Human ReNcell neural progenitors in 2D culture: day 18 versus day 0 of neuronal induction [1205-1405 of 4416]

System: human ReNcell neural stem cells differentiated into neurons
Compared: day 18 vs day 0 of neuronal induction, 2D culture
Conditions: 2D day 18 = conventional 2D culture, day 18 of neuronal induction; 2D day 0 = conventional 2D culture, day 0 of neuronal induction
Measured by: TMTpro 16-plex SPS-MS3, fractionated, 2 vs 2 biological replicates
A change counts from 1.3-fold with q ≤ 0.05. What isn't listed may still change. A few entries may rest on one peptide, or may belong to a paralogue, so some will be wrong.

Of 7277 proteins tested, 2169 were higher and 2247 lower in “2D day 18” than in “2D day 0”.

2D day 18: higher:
gene	factor	replicates_agreeing
CORO2B	2.4-fold	2/2
RND3	2.4-fold	2/2
CD99	2.4-fold	2/2
RAB3A	2.4-fold	2/2
SEPTIN2	2.4-fold	2/2
EFR3B	2.4-fold	2/2
RGL2	2.4-fold	2/2
LLGL1	2.4-fold	2/2
HSD17B10	2.4-fold	2/2
ERBB4	2.4-fold	2/2
RHOB	2.4-fold	2/2
MUTYH	2.4-fold	2/2
GEM	2.4-fold	2/2
CRYZ	2.4-fold	2/2
LIPA	2.4-fold	2/2
MCCC1	2.4-fold	2/2
YES1	2.4-fold	2/2
ARL15	2.4-fold	2/2
PACS2	2.4-fold	2/2
CDKN2C	2.4-fold	2/2
ADAMTS15	2.4-fold	2/2
MANBA	2.4-fold	2/2
IDH2	2.4-fold	2/2
GPR89B	2.4-fold	2/2
LYPD1	2.4-fold	2/2
RBKS	2.4-fold	2/2
SLC27A1	2.4-fold	2/2
OAS3	2.4-fold	2/2
TCEA2	2.4-fold	2/2
OSBPL2	2.4-fold	2/2
GAP43	2.4-fold	2/2
INPP4A	2.4-fold	2/2
IFIT3	2.4-fold	2/2
GLUL	2.4-fold	2/2
CA2	2.4-fold	2/2
NPTN	2.4-fold	2/2
ITGA7	2.4-fold	2/2
TUBB2A	2.4-fold	2/2
WFS1	2.3-fold	2/2
GLRX	2.3-fold	2/2
UBL3	2.3-fold	2/2
CNTNAP1	2.3-fold	2/2
RAB3IP	2.3-fold	2/2
ITPR2	2.3-fold	2/2
ACAD11	2.3-fold	2/2
SMPD1	2.3-fold	2/2
PDIA5	2.3-fold	2/2
PSAT1	2.3-fold	2/2
BBS4	2.3-fold	2/2
RAB3D	2.3-fold	2/2
SOD2	2.3-fold	2/2
EXOG	2.3-fold	2/2
LMBRD2	2.3-fold	2/2
FBXO44	2.3-fold	2/2
GNB2	2.3-fold	2/2
MGMT	2.3-fold	2/2
ACTR1B	2.3-fold	2/2
TTYH1	2.3-fold	2/2
BTD	2.3-fold	2/2
ASL	2.3-fold	2/2
KRIT1	2.3-fold	2/2
ELAVL4	2.3-fold	2/2
MAP1A	2.3-fold	2/2
ACADVL	2.3-fold	2/2
ABHD10	2.3-fold	2/2
MMUT	2.3-fold	2/2
BBS1	2.3-fold	2/2
EPDR1	2.3-fold	2/2
PRKCE	2.3-fold	2/2
MID1	2.3-fold	2/2
DGUOK	2.3-fold	2/2
STK33	2.3-fold	2/2
PLGRKT	2.3-fold	2/2
CADM1	2.3-fold	2/2
PGLS	2.3-fold	2/2
OLFM2	2.3-fold	2/2
COL4A6	2.3-fold	2/2
CAMLG	2.3-fold	2/2
ZBTB20	2.3-fold	2/2
JAKMIP2	2.3-fold	2/2
H6PD	2.3-fold	2/2
SLC25A4	2.3-fold	2/2
TDRKH	2.3-fold	2/2
ACOT1	2.3-fold	2/2
GATD3	2.3-fold	2/2
PARS2	2.3-fold	2/2
PTPN11	2.3-fold	2/2
SH3BGRL3	2.3-fold	2/2
CELSR2	2.3-fold	2/2
PCBD2	2.3-fold	2/2
POTEF	2.3-fold	2/2
RNF141	2.3-fold	2/2
PFKFB2	2.3-fold	2/2
PHKB	2.3-fold	2/2
RHOQ	2.3-fold	2/2
ANO8	2.3-fold	2/2
GNB1	2.3-fold	2/2
RAB5B	2.3-fold	2/2
SEPTIN7	2.3-fold	2/2
AGL	2.3-fold	2/2
ANKH	2.3-fold	2/2

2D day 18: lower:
gene_name	factor	replicates_agreeing
PSME3	2.1-fold	2/2
TARBP1	2.1-fold	2/2
WIZ	2.1-fold	2/2
SPC24	2.1-fold	2/2
NOP2	2.1-fold	2/2
TXNDC9	2.1-fold	2/2
RBFOX2	2.1-fold	2/2
ZNF280C	2.1-fold	2/2
RNGTT	2.1-fold	2/2
TSR1	2.1-fold	2/2
LDB1	2.1-fold	2/2
PATZ1	2.1-fold	2/2
ERI1	2.1-fold	2/2
ZNF706	2.1-fold	2/2
KCNH1	2.1-fold	2/2
XRCC4	2.1-fold	2/2
FBXO9	2.1-fold	2/2
ADI1	2.1-fold	2/2
AMD1	2.1-fold	2/2
MZT2A	2.1-fold	2/2
RBBP7	2.1-fold	2/2
RIOX2	2.1-fold	2/2
CPSF3	2.1-fold	2/2
THOC5	2.1-fold	2/2
RPP30	2.1-fold	2/2
UTP20	2.1-fold	2/2
ORC3	2.1-fold	2/2
RSL1D1	2.1-fold	2/2
GATAD2A	2.1-fold	2/2
DSN1	2.1-fold	2/2
MAGOH	2.1-fold	2/2
EIF1	2.1-fold	2/2
PCNP	2.1-fold	2/2
RRN3	2.1-fold	2/2
RUNX1	2.1-fold	2/2
TRIO	2.1-fold	2/2
SF3A3	2.1-fold	2/2
TBL3	2.1-fold	2/2
IK	2.1-fold	2/2
GRWD1	2-fold	2/2
SUV39H2	2-fold	2/2
IMP4	2-fold	2/2
PACSIN3	2-fold	2/2
NOL10	2-fold	2/2
MYBBP1A	2-fold	2/2
PHF8	2-fold	2/2
FAU	2-fold	2/2
ZMYM1	2-fold	2/2
DDX24	2-fold	2/2
MTMR12	2-fold	2/2
DDX20	2-fold	2/2
RPS28	2-fold	2/2
IMPDH1	2-fold	2/2
CSE1L	2-fold	2/2
TNNT2	2-fold	2/2
LRRFIP1	2-fold	2/2
ZNF48	2-fold	2/2
PIN4	2-fold	2/2
PES1	2-fold	2/2
HLTF	2-fold	2/2
TFB1M	2-fold	2/2
PDCD11	2-fold	2/2
PRDM10	2-fold	2/2
MSANTD4	2-fold	2/2
PTAR1	2-fold	2/2
RP9	2-fold	2/2
MAT2B	2-fold	2/2
SURF6	2-fold	2/2
EXOSC2	2-fold	2/2
SMARCA5	2-fold	2/2
PTMA	2-fold	2/2
CCND1	2-fold	2/2
FKBP11	2-fold	2/2
PHAX	2-fold	2/2
RCC1	2-fold	2/2
ADAT2	2-fold	2/2
TOX4	2-fold	2/2
HGSNAT	2-fold	2/2
GTPBP4	2-fold	2/2
NOL6	2-fold	2/2
WDR46	2-fold	2/2
PDCD4	2-fold	2/2
LUC7L2	2-fold	2/2
TEX30	2-fold	2/2
NAT10	2-fold	2/2
NOB1	2-fold	2/2
CHEK2	2-fold	2/2
SF1	2-fold	2/2
EIF4A1	2-fold	2/2
TCOF1	2-fold	2/2
SOX5	2-fold	2/2
ZRANB2	2-fold	2/2
BCL10	2-fold	2/2
ISG20L2	2-fold	2/2
NUDT15	2-fold	2/2
CLUH	2-fold	2/2
PPWD1	2-fold	2/2
KANSL3	2-fold	2/2
SUPT6H	2-fold	2/2
FOSL1	2-fold	2/2